PA14_59190 Uncharacterized protein, Pseudomonas aeruginosa

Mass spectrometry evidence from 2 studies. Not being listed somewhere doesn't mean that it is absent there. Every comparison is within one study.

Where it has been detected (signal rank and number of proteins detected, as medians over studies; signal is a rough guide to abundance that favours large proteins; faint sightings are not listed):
* pellicle biofilm; rank 760 of 1800 (1 study)

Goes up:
* nutrient-replete growth vs 48 h nitrogen starvation — Pseudomonas aeruginosa UCBPP-PA14 cells in MOPS minimal medium — 2.1-fold (n=4)

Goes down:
* 24 h carbon starvation (after nitrogen starvation) vs 48 h nitrogen starvation — Pseudomonas aeruginosa UCBPP-PA14 cells in MOPS minimal medium — 3-fold (n=4)